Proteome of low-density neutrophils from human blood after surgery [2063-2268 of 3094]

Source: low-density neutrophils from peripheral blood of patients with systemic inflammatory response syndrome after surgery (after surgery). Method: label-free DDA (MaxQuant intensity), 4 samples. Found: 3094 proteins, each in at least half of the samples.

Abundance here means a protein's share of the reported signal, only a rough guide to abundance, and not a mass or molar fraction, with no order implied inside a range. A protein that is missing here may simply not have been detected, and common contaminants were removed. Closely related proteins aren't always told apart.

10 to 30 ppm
gene	accession	name
AAMDC	Q9H7C9	Mth938 domain-containing protein
ABRAXAS2	Q15018	BRISC complex subunit Abraxas 2
ACSS2	Q9NR19	Acetyl-coenzyme A synthetase, cytoplasmic
ADAM8	P78325	Disintegrin and metalloproteinase domain-containing protein 8
AFG3L2	Q9Y4W6	Mitochondrial inner membrane m-AAA protease component AFG3L2
AGA	P20933	N(4)-(beta-N-acetylglucosaminyl)-L-asparaginase
AGAP2	Q99490	Arf-GAP with GTPase, ANK repeat and PH domain-containing protein 2
AIMP2	Q13155	Aminoacyl tRNA synthase complex-interacting multifunctional protein 2
AKT1	P31749	RAC-alpha serine/threonine-protein kinase
ALDH18A1	P54886	Delta-1-pyrroline-5-carboxylate synthase
ARMC8	Q8IUR7	Armadillo repeat-containing protein 8
ARPC1A	Q92747	Actin-related protein 2/3 complex subunit 1A
ASH2L	Q9UBL3	Set1/Ash2 histone methyltransferase complex subunit ASH2
ATP11B	Q9Y2G3	Phospholipid-transporting ATPase IF
ATP6V1F	Q16864	V-type proton ATPase subunit F
ATP8B4	Q8TF62	Probable phospholipid-transporting ATPase IM
ATXN10	Q9UBB4	Ataxin-10
BRI3BP	Q8WY22	BRI3-binding protein
CARD16	Q5EG05	Caspase recruitment domain-containing protein 16
CARS2	Q9HA77	Probable cysteine--tRNA ligase, mitochondrial
CCDC93	Q567U6	Coiled-coil domain-containing protein 93
CCS	O14618	Copper chaperone for superoxide dismutase
CD200R1	Q8TD46	Cell surface glycoprotein CD200 receptor 1
CD33	P20138	Myeloid cell surface antigen CD33
CD74	P04233	HLA class II histocompatibility antigen gamma chain
CDC40	O60508	Pre-mRNA-processing factor 17
CDK11B/CDK11A	P21127	Cyclin-dependent kinase 11B
CLIC4	Q9Y696	Chloride intracellular channel protein 4
CLPP	Q16740	ATP-dependent Clp protease proteolytic subunit, mitochondrial
CNBP	P62633	CCHC-type zinc finger nucleic acid binding protein
COMP	P49747	Cartilage oligomeric matrix protein
CR1	P17927	Complement receptor type 1
CTBP2	P56545	C-terminal-binding protein 2
CTSH	P09668	Pro-cathepsin H
CWF19L1	Q69YN2	CWF19-like protein 1
CXCR2	P25025	C-X-C chemokine receptor type 2
CXorf38	Q8TB03	Uncharacterized protein CXorf38
DBR1	Q9UK59	Lariat debranching enzyme
DCTPP1	Q9H773	dCTP pyrophosphatase 1
DDX23	Q9BUQ8	Probable ATP-dependent RNA helicase DDX23
DERL1	Q9BUN8	Derlin-1
DHX38	Q92620	Pre-mRNA-splicing factor ATP-dependent RNA helicase PRP16
DLAT	P10515	Dihydrolipoyllysine-residue acetyltransferase component of pyruvate dehydrogenase complex, mitochondrial
DOK2	O60496	Docking protein 2
DR1	Q01658	Protein Dr1
DRAP1	Q14919	Dr1-associated corepressor
DYNLL2	Q96FJ2	Dynein light chain 2, cytoplasmic
ECI1	P42126	Enoyl-CoA delta isomerase 1, mitochondrial
EGLN1	Q9GZT9	Egl nine homolog 1
EIF2A	Q9BY44	Eukaryotic translation initiation factor 2A
EIF4A2	Q14240	Eukaryotic initiation factor 4A-II
EMC2	Q15006	ER membrane protein complex subunit 2
EXOC1	Q9NV70	Exocyst complex component 1
EXOC5	O00471	Exocyst complex component 5
EXOC7	Q9UPT5	Exocyst complex component 7
FADD	Q13158	FAS-associated death domain protein
FAM114A2	Q9NRY5	Protein FAM114A2
FAM162A	Q96A26	Protein FAM162A
FBXO6	Q9NRD1	F-box only protein 6
FHL3	Q13643	Four and a half LIM domains protein 3
FIS1	Q9Y3D6	Mitochondrial fission 1 protein
FRYL	O94915	Protein furry homolog-like
FTH1	P02794	Ferritin heavy chain
FTO	Q9C0B1	Alpha-ketoglutarate-dependent dioxygenase FTO
FUCA1	P04066	Tissue alpha-L-fucosidase
GABPA	Q06546	GA-binding protein alpha chain
GATAD2A	Q86YP4	Transcriptional repressor p66-alpha
GCLC	P48506	Glutamate--cysteine ligase catalytic subunit
GFPT1	Q06210	Glutamine--fructose-6-phosphate aminotransferase [isomerizing] 1
GIGYF2	Q6Y7W6	GRB10-interacting GYF protein 2
GOLGA4	Q13439	Golgin subfamily A member 4
GOLPH3	Q9H4A6	Golgi phosphoprotein 3
GPAA1	O43292	GPI-anchor transamidase component GPAA1
GPD1L	Q8N335	Glycerol-3-phosphate dehydrogenase 1-like protein
HACD4	Q5VWC8	Very-long-chain (3R)-3-hydroxyacyl-CoA dehydratase 4
HBA1	P69905	Hemoglobin subunit alpha
HIBCH	Q6NVY1	3-hydroxyisobutyryl-CoA hydrolase, mitochondrial
HLA-E	P13747	HLA class I histocompatibility antigen, alpha chain E
HMOX2	P30519	Heme oxygenase 2
HPCAL1/HPCA	P37235	Hippocalcin-like protein 1
HPF1	Q9NWY4	Histone PARylation factor 1
HS1BP3	Q53T59	HCLS1-binding protein 3
HSBP1	O75506	Heat shock factor-binding protein 1
HSDL2	Q6YN16	Hydroxysteroid dehydrogenase-like protein 2
IDH3B	O43837	Isocitrate dehydrogenase [NAD] subunit beta, mitochondrial
IFI30	P13284	Gamma-interferon-inducible lysosomal thiol reductase
IGBP1	P78318	Immunoglobulin-binding protein 1
ILKAP	Q9H0C8	Integrin-linked kinase-associated serine/threonine phosphatase 2C
INTS6	Q9UL03	Integrator complex subunit 6
IPCEF1	Q8WWN9	Interactor protein for cytohesin exchange factors 1
IPO8	O15397	Importin-8
ITPRIP	Q8IWB1	Inositol 1,4,5-trisphosphate receptor-interacting protein
IVNS1ABP	Q9Y6Y0	Influenza virus NS1A-binding protein
LEMD2	Q8NC56	LEM domain-containing protein 2
LEPROT	O15243	Leptin receptor gene-related protein
LETM1	O95202	Mitochondrial proton/calcium exchanger protein
LGALSL	Q3ZCW2	Galectin-related protein
LNPK	Q9C0E8	Endoplasmic reticulum junction formation protein lunapark
LY75	O60449	Lymphocyte antigen 75
MARK2	Q7KZI7	Serine/threonine-protein kinase MARK2
MECP2	P51608	Methyl-CpG-binding protein 2
MFN2	O95140	Mitofusin-2
MLKL	Q8NB16	Mixed lineage kinase domain-like protein
MRPS23	Q9Y3D9	Small ribosomal subunit protein mS23
MTARC1	Q5VT66	Mitochondrial amidoxime-reducing component 1
MYBBP1A	Q9BQG0	Myb-binding protein 1A
MYCBP2	O75592	E3 ubiquitin-protein ligase MYCBP2
MYD88	Q99836	Myeloid differentiation primary response protein MyD88
MYOF	Q9NZM1	Myoferlin
NAE1	Q13564	NEDD8-activating enzyme E1 regulatory subunit
NCAPD2	Q15021	Condensin complex subunit 1
NCAPH	Q15003	Condensin complex subunit 2
NDUFA2	O43678	NADH dehydrogenase [ubiquinone] 1 alpha subcomplex subunit 2
NDUFA8	P51970	NADH dehydrogenase [ubiquinone] 1 alpha subcomplex subunit 8
NECAP2	Q9NVZ3	Adaptin ear-binding coat-associated protein 2
NENF	Q9UMX5	Neudesin
NRDC	O43847	Nardilysin
NSUN5	Q96P11	28S rRNA (cytosine-C(5))-methyltransferase
NUP133	Q8WUM0	Nuclear pore complex protein Nup133
OSGEP	Q9NPF4	tRNA N6-adenosine threonylcarbamoyltransferase
OTULIN	Q96BN8	Ubiquitin thioesterase otulin
PAFAH1B3	Q15102	Platelet-activating factor acetylhydrolase IB subunit alpha1
PAIP1	Q9H074	Polyadenylate-binding protein-interacting protein 1
PCNP	Q8WW12	PEST proteolytic signal-containing nuclear protein
PDCD5	O14737	Programmed cell death protein 5
PDLIM5	Q96HC4	PDZ and LIM domain protein 5
PHF5A	Q7RTV0	PHD finger-like domain-containing protein 5A
PHKG2	P15735	Phosphorylase b kinase gamma catalytic chain, liver/testis isoform
PM20D2	Q8IYS1	Xaa-Arg dipeptidase
PMM2	O15305	Phosphomannomutase 2
POLR2E	P19388	DNA-directed RNA polymerases I, II, and III subunit RPABC1
PPM1H	Q9ULR3	Protein phosphatase 1H
PPP1R3D	O95685	Protein phosphatase 1 regulatory subunit 3D
PPP4C	P60510	Serine/threonine-protein phosphatase 4 catalytic subunit
PPP4R1	Q8TF05	Serine/threonine-protein phosphatase 4 regulatory subunit 1
PPWD1	Q96BP3	Peptidylprolyl isomerase domain and WD repeat-containing protein 1
PRDX4	Q13162	Peroxiredoxin-4
PREX2	Q70Z35	Phosphatidylinositol 3,4,5-trisphosphate-dependent Rac exchanger 2 protein
PRKRA	O75569	Interferon-inducible double-stranded RNA-dependent protein kinase activator A
PRP4K	Q13523	Serine/threonine-protein kinase PRP4 homolog
PSIP1	O75475	PC4 and SFRS1-interacting protein
PSMF1	Q92530	Proteasome inhibitor PI31 subunit
PTDSS1	P48651	Phosphatidylserine synthase 1
PTP4A2/PTP4A1	Q12974	Protein tyrosine phosphatase type IVA 2
PTRH2	Q9Y3E5	Peptidyl-tRNA hydrolase 2, mitochondrial
PTRHD1	Q6GMV3	Putative peptidyl-tRNA hydrolase PTRHD1
RAB13	P51153	Ras-related protein Rab-13
RAB19	A4D1S5	Ras-related protein Rab-19
RAB33B	Q9H082	Ras-related protein Rab-33B
RAB3GAP1	Q15042	Rab3 GTPase-activating protein catalytic subunit
RASGRP4	Q8TDF6	RAS guanyl-releasing protein 4
RCOR1	Q9UKL0	REST corepressor 1
RIC8A	Q9NPQ8	Chaperone Ric-8A
RNASEH2A	O75792	Ribonuclease H2 subunit A
RNASEH2B	Q5TBB1	Ribonuclease H2 subunit B
RNF20	Q5VTR2	E3 ubiquitin-protein ligase BRE1A
ROCK2	O75116	Rho-associated protein kinase 2
RPS6KA3	P51812	Ribosomal protein S6 kinase alpha-3
RRAGA/RRAGB	Q7L523	Ras-related GTP-binding protein A
RSL1D1	O76021	Ribosomal L1 domain-containing protein 1
RTF2	Q9BY42	Replication termination factor 2
SART1	O43290	U4/U6.U5 tri-snRNP-associated protein 1
SCCPDH	Q8NBX0	Saccharopine dehydrogenase-like oxidoreductase
SCRN2	Q96FV2	Secernin-2
SEC24D	O94855	Protein transport protein Sec24D
SELENOF	O60613	Selenoprotein F
SGTA	O43765	Small glutamine-rich tetratricopeptide repeat-containing protein alpha
SHOC2	Q9UQ13	Leucine-rich repeat protein SHOC-2
SLC1A4	P43007	Neutral amino acid transporter A
SLC35A4	L0R6Q1	SLC35A4 upstream open reading frame protein
SNAPIN	O95295	SNARE-associated protein Snapin
SNF8	Q96H20	Vacuolar-sorting protein SNF8
SORT1	Q99523	Sortilin
SPAG7	O75391	Sperm-associated antigen 7
SRGN	P10124	Serglycin
SRSF11	Q05519	Serine/arginine-rich splicing factor 11
SYMPK	Q92797	Symplekin
TAP1	Q03518	Antigen peptide transporter 1
TBC1D10B	Q4KMP7	TBC1 domain family member 10B
TBC1D10C	Q8IV04	Carabin
TBC1D13	Q9NVG8	TBC1 domain family member 13
TBC1D2B	Q9UPU7	TBC1 domain family member 2B
TCOF1	Q13428	Treacle protein
TERF2IP	Q9NYB0	Telomeric repeat-binding factor 2-interacting protein 1
TF	P02787	Serotransferrin
THOC6	Q86W42	THO complex subunit 6
TIMM9	Q9Y5J7	Mitochondrial import inner membrane translocase subunit Tim9
TMBIM1	Q969X1	Protein lifeguard 3
TMED2	Q15363	Transmembrane emp24 domain-containing protein 2
TMEM33	P57088	Transmembrane protein 33
TOP2A	P11388	DNA topoisomerase 2-alpha
TPRKB	Q9Y3C4	EKC/KEOPS complex subunit TPRKB
TRMT10C	Q7L0Y3	tRNA methyltransferase 10 homolog C
TSPAN14	Q8NG11	Tetraspanin-14
UBA3	Q8TBC4	NEDD8-activating enzyme E1 catalytic subunit
UBAP2L	Q14157	Ubiquitin-associated protein 2-like
UBASH3B	Q8TF42	Ubiquitin-associated and SH3 domain-containing protein B
UBE2G1	P62253	Ubiquitin-conjugating enzyme E2 G1
UBE2J1	Q9Y385	Ubiquitin-conjugating enzyme E2 J1
UBE3C	Q15386	Ubiquitin-protein ligase E3C
UBXN4	Q92575	UBX domain-containing protein 4
UGDH	O60701	UDP-glucose 6-dehydrogenase
VAC14	Q08AM6	Protein VAC14 homolog
VPS33A	Q96AX1	Vacuolar protein sorting-associated protein 33A
WBP2	Q969T9	WW domain-binding protein 2
ZZEF1	O43149	Zinc finger ZZ-type and EF-hand domain-containing protein 1